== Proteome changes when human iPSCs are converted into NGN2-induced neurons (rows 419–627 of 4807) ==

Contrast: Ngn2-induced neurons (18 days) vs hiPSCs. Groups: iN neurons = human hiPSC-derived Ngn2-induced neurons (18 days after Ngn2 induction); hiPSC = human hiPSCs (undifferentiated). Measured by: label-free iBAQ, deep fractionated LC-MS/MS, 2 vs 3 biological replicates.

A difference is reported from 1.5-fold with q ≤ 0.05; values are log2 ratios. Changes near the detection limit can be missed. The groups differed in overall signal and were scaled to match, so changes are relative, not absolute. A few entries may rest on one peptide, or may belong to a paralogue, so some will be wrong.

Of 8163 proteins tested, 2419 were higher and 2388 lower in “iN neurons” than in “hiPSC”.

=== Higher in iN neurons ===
• STXBP5 Syntaxin-binding protein 5 [+5.2]
• PTPRD Receptor-type tyrosine-protein phosphatase delta [+5.2]
• DMTN Dematin [+5.2]
• FABP7 Fatty acid-binding protein, brain [+5.2]
• HTRA1 Serine protease HTRA1 [+5.2]
• POTEF POTE ankyrin domain family member F [+5.2]
• PTGR3 Prostaglandin reductase 3 [+5.2]
• DTX3 Probable E3 ubiquitin-protein ligase DTX3 [+5.2]
• AKT3 RAC-gamma serine/threonine-protein kinase [+5.2]
• GPRIN1 G protein-regulated inducer of neurite outgrowth 1 [+5.2]
• RPS6KA4 Ribosomal protein S6 kinase alpha-4 [+5.2]
• PIK3CD Phosphatidylinositol 4,5-bisphosphate 3-kinase catalytic subunit delta isoform [+5.2]
• SPOCK1 Testican-1 [+5.2]
• HP1BP3 Heterochromatin protein 1-binding protein 3 [+5.2]
• CLN5 Bis(monoacylglycero)phosphate synthase CLN5 [+5.1]
• SLC1A3 Excitatory amino acid transporter 1 [+5.1]
• MYO5A Unconventional myosin-Va [+5.1]
• THSD7A Thrombospondin type-1 domain-containing protein 7A [+5.1]
• EFNB3 Ephrin-B3 [+5.1]
• CPLX1 Complexin-1 [+5.1]
• LMTK3 Serine/threonine-protein kinase LMTK3 [+5.1]
• FAM171A2 Protein FAM171A2 [+5.1]
• BMP1 Bone morphogenetic protein 1 [+5.1]
• NRBP2 Nuclear receptor-binding protein 2 [+5.1]
• ATAT1 Alpha-tubulin N-acetyltransferase 1 [+5.1]
• TENM2 Teneurin-2 [+5.0]
• NTRK2 BDNF/NT-3 growth factors receptor [+5.0]
• ELAPOR1 Endosome/lysosome-associated apoptosis and autophagy regulator 1 [+5.0]
• WLS Protein wntless homolog [+5.0]
• OLFM1 Noelin [+5.0]
• SYNJ1 Synaptojanin-1 [+5.0]
• GNAL Guanine nucleotide-binding protein G(olf) subunit alpha [+5.0]
• SARM1 NAD(+) hydrolase SARM1 [+5.0]
• CNTNAP1 Contactin-associated protein 1 [+5.0]
• FMN2 Formin-2 [+4.9]
• SYN2 Synapsin-2 [+4.9]
• GSDME Gasdermin-E [+4.9]
• ARL4C ADP-ribosylation factor-like protein 4C [+4.9]
• SGIP1 SH3-containing GRB2-like protein 3-interacting protein 1 [+4.9]
• CELSR3 Cadherin EGF LAG seven-pass G-type receptor 3 [+4.9]
• NICN1 Nicolin-1 [+4.9]
• SIPA1L3 Signal-induced proliferation-associated 1-like protein 3 [+4.9]
• TTYH1 Protein tweety homolog 1 [+4.9]
• GDAP1L1 Ganglioside-induced differentiation-associated protein 1-like 1 [+4.9]
• STXBP1 Syntaxin-binding protein 1 [+4.9]
• CRIP2 Cysteine-rich protein 2 [+4.9]
• CHAT Choline O-acetyltransferase [+4.9]
• CRTAC1 Cartilage acidic protein 1 [+4.9]
• PHC2 Polyhomeotic-like protein 2 [+4.9]
• DMXL2 DmX-like protein 2 [+4.9]
• GNG5 Guanine nucleotide-binding protein G(I)/G(S)/G(O) subunit gamma-5 [+4.9]
• CLCN6 H(+)/Cl(-) exchange transporter 6 [+4.9]
• DDAH1 N(G),N(G)-dimethylarginine dimethylaminohydrolase 1 [+4.9]
• BASP1 Brain acid soluble protein 1 [+4.8]
• TRIM9 E3 ubiquitin-protein ligase TRIM9 [+4.8]
• RAPGEF4 Rap guanine nucleotide exchange factor 4 [+4.8]
• SLC25A25 Mitochondrial adenyl nucleotide antiporter SLC25A25 [+4.8]
• RAB6B Ras-related protein Rab-6B [+4.8]
• FSD1L FSD1-like protein [+4.8]
• LNPEP Leucyl-cystinyl aminopeptidase [+4.8]
• TRIM67 Tripartite motif-containing protein 67 [+4.8]
• SYT5 Synaptotagmin-5 [+4.8]
• TTBK1 Tau-tubulin kinase 1 [+4.8]
• FRMD3 FERM domain-containing protein 3 [+4.8]
• AMER2 APC membrane recruitment protein 2 [+4.8]
• CPEB4 Cytoplasmic polyadenylation element-binding protein 4 [+4.8]
• ATP6V0C V-type proton ATPase 16 kDa proteolipid subunit c [+4.8]
• ANXA1 Annexin A1 [+4.8]
• GDPD1 Lysophospholipase D GDPD1 [+4.8]
• GSTA4 Glutathione S-transferase A4 [+4.8]
• CNTNAP2 Contactin-associated protein-like 2 [+4.8]
• DISP2 Protein dispatched homolog 2 [+4.8]
• PRICKLE2 Prickle-like protein 2 [+4.8]
• DPYSL4 Dihydropyrimidinase-related protein 4 [+4.8]
• NR2F2 COUP transcription factor 2 [+4.8]
• SCG2 Secretogranin-2 [+4.7]
• PCDHA4 Protocadherin alpha-4 [+4.7]
• COMMD3 COMM domain-containing protein 3 [+4.7]
• ZNF516 Zinc finger protein 516 [+4.7]
• PRKCB Protein kinase C beta type [+4.7]
• CD47 Leukocyte surface antigen CD47 [+4.7]
• WDR37 WD repeat-containing protein 37 [+4.7]
• ANK2 Ankyrin-2 [+4.7]
• CORO2B Coronin-2B [+4.7]
• MCF2L Guanine nucleotide exchange factor DBS [+4.7]
• SYT11 Synaptotagmin-11 [+4.7]
• LGI1 Leucine-rich glioma-inactivated protein 1 [+4.7]
• ACTL6B Actin-like protein 6B [+4.7]
• ATP9A Probable phospholipid-transporting ATPase IIA [+4.7]
• GRIA2 Glutamate receptor 2 [+4.7]
• CD99 CD99 antigen [+4.7]
• RALGAPA1 Ral GTPase-activating protein subunit alpha-1 [+4.7]
• SNCA Alpha-synuclein [+4.7]
• TMOD2 Tropomodulin-2 [+4.7]
• BRINP1 BMP/retinoic acid-inducible neural-specific protein 1 [+4.7]
• PPP1R9B Neurabin-2 [+4.7]
• RFTN1 Raftlin [+4.7]
• ATP6V1G2 V-type proton ATPase subunit G 2 [+4.7]
• DYNLT3 Dynein light chain Tctex-type 3 [+4.7]
• NRXN1 Neurexin-1 [+4.6]
• SYNM Synemin [+4.6]
• GPRIN3 G protein-regulated inducer of neurite outgrowth 3 [+4.6]
• UBE3B Ubiquitin-protein ligase E3B [+4.6]
• ABR Active breakpoint cluster region-related protein [+4.6]
• SYNGAP1 Ras/Rap GTPase-activating protein SynGAP [+4.6]

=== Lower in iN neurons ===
• SMIM8 Small integral membrane protein 8 [-4.3]
• HAS3 Hyaluronan synthase 3 [-4.3]
• ITGA11 Integrin alpha-11 [-4.3]
• SPC24 Kinetochore protein Spc24 [-4.2]
• CDCA5 Sororin [-4.2]
• WRAP53 Telomerase Cajal body protein 1 [-4.2]
• SKA2 Spindle and kinetochore-associated protein 2 [-4.2]
• VIL1 Villin-1 [-4.2]
• BCL2L12 Bcl-2-like protein 12 [-4.2]
• TRIP10 Cdc42-interacting protein 4 [-4.2]
• CD2AP CD2-associated protein [-4.2]
• TRERF1 Transcriptional-regulating factor 1 [-4.2]
• PLS1 Plastin-1 [-4.2]
• KIRREL2 Kin of IRRE-like protein 2 [-4.2]
• FREM2 FRAS1-related extracellular matrix protein 2 [-4.2]
• YAP1 Transcriptional coactivator YAP1 [-4.2]
• SERPINA3 Alpha-1-antichymotrypsin [-4.1]
• HYPK Huntingtin-interacting protein K [-4.1]
• FLT1 Vascular endothelial growth factor receptor 1 [-4.1]
• C14orf119 Uncharacterized protein C14orf119 [-4.1]
• METTL21A Protein N-lysine methyltransferase METTL21A [-4.1]
• AMMECR1 Nuclear protein AMMECR1 [-4.1]
• NLRP2 NACHT, LRR and PYD domains-containing protein 2 [-4.1]
• PROM1 Prominin-1 [-4.1]
• PRIM2 DNA primase large subunit [-4.1]
• TBC1D31 TBC1 domain family member 31 [-4.1]
• KLF16 Krueppel-like factor 16 [-4.0]
• MAML1 Mastermind-like protein 1 [-4.0]
• MYL6B Myosin light chain 6B [-4.0]
• TAF8 Transcription initiation factor TFIID subunit 8 [-4.0]
• VNN1 Pantetheinase [-4.0]
• CHTF18 Chromosome transmission fidelity protein 18 homolog [-4.0]
• FIGNL1 Fidgetin-like protein 1 [-4.0]
• SALL4 Sal-like protein 4 [-4.0]
• ZCCHC9 Zinc finger CCHC domain-containing protein 9 [-4.0]
• C9orf78 Splicing factor C9orf78 [-4.0]
• CDCA3 Cell division cycle-associated protein 3 [-4.0]
• NAF1 H/ACA ribonucleoprotein complex non-core subunit NAF1 [-4.0]
• APBB3 Amyloid-beta A4 precursor protein-binding family B member 3 [-4.0]
• KANK2 KN motif and ankyrin repeat domain-containing protein 2 [-4.0]
• MYL9 Myosin regulatory light polypeptide 9 [-3.9]
• MKI67 Proliferation marker protein Ki-67 [-3.9]
• FERMT1 Fermitin family homolog 1 [-3.9]
• BARD1 BRCA1-associated RING domain protein 1 [-3.9]
• SFRP1 Secreted frizzled-related protein 1 [-3.9]
• POLR3K DNA-directed RNA polymerase III subunit RPC10 [-3.9]
• LARGE2 Xylosyl- and glucuronyltransferase LARGE2 [-3.9]
• USP1 Ubiquitin carboxyl-terminal hydrolase 1 [-3.9]
• SLC38A2 Sodium-coupled neutral amino acid symporter 2 [-3.9]
• SLC1A5 Neutral amino acid transporter B(0) [-3.9]
• FBXO5 F-box only protein 5 [-3.9]
• HK2 Hexokinase-2 [-3.9]
• CDC42BPG Serine/threonine-protein kinase MRCK gamma [-3.9]
• TK1 Thymidine kinase, cytosolic [-3.9]
• PLK1 Serine/threonine-protein kinase PLK1 [-3.9]
• TAGLN Transgelin [-3.8]
• STK3 Serine/threonine-protein kinase 3 [-3.8]
• FAM111B Serine protease FAM111B [-3.8]
• LAPTM4B Lysosomal-associated transmembrane protein 4B [-3.8]
• MASTL Serine/threonine-protein kinase greatwall [-3.8]
• AGT Angiotensinogen [-3.8]
• ID1 DNA-binding protein inhibitor ID-1 [-3.8]
• CECR2 Chromatin remodeling regulator CECR2 [-3.8]
• KRI1 Protein KRI1 homolog [-3.8]
• CLDN6 Claudin-6 [-3.8]
• MCL1 Induced myeloid leukemia cell differentiation protein Mcl-1 [-3.8]
• ANLN Anillin [-3.8]
• ZNF691 Zinc finger protein 691 [-3.8]
• TRIM65 E3 ubiquitin-protein ligase TRIM65 [-3.8]
• ARHGEF16 Rho guanine nucleotide exchange factor 16 [-3.7]
• RAD18 E3 ubiquitin-protein ligase RAD18 [-3.7]
• CCDC77 Coiled-coil domain-containing protein 77 [-3.7]
• KPNA2 Importin subunit alpha-1 [-3.7]
• MTRR Methionine synthase reductase [-3.7]
• ZFYVE19 Abscission/NoCut checkpoint regulator [-3.7]
• ZWILCH Protein zwilch homolog [-3.7]
• KCNK10 Potassium channel subfamily K member 10 [-3.7]
• CAPN6 Calpain-6 [-3.7]
• TENT4A Terminal nucleotidyltransferase 4A [-3.7]
• GINS4 DNA replication complex GINS protein SLD5 [-3.7]
• RXRA Retinoic acid receptor RXR-alpha [-3.7]
• HAPLN3 Hyaluronan and proteoglycan link protein 3 [-3.7]
• NHERF1 Na(+)/H(+) exchange regulatory cofactor NHE-RF1 [-3.7]
• PCLAF PCNA-associated factor [-3.7]
• AKIRIN1 Akirin-1 [-3.7]
• LYN Tyrosine-protein kinase Lyn [-3.7]
• KBTBD8 Kelch repeat and BTB domain-containing protein 8 [-3.7]
• BRCA1 Breast cancer type 1 susceptibility protein [-3.7]
• PLCG2 1-phosphatidylinositol 4,5-bisphosphate phosphodiesterase gamma-2 [-3.7]
• ZNF738 Zinc finger protein 738 [-3.6]
• CXCL12 Stromal cell-derived factor 1 [-3.6]
• NUFIP1 FMR1-interacting protein NUFIP1 [-3.6]
• AJUBA LIM domain-containing protein ajuba [-3.6]
• LLGL2 LLGL scribble cell polarity complex component 2 [-3.6]
• AP1G2 AP-1 complex subunit gamma-like 2 [-3.6]
• VRTN Vertnin [-3.6]
• IGSF1 Immunoglobulin superfamily member 1 [-3.6]
• NPM3 Nucleoplasmin-3 [-3.6]
• ZNF106 Zinc finger protein 106 [-3.6]
• PLS3 Plastin-3 [-3.6]
• SSNA1 Microtubule nucleation factor SSNA1 [-3.6]
• NPAT Protein NPAT [-3.6]
• JARID2 Protein Jumonji [-3.6]
• DSE Dermatan-sulfate epimerase [-3.6]